# myh14, Myosin, heavy chain 14, non-muscle in Xenopus tropicalis

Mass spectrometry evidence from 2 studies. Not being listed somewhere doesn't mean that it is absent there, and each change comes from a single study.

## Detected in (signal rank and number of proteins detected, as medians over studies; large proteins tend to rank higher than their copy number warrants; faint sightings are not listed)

- toe tip with claw — rank 100 of 2100 (1 study)
- toe tip — rank 190 of 2300 (1 study)
- back skin — rank 350 of 2100 (1 study)

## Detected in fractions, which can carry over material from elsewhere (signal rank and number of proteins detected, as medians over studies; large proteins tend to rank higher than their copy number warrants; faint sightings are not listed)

- skin, stratum corneum — rank 34 of 1200 (1 study)

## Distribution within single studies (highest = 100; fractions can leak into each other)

- toe tip with claw 100, toe tip 52, back skin 28

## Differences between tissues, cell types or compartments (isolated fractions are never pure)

- clawed inner toe tips vs back skin [Xenopus tropicalis]: 3.5x higher (n=3)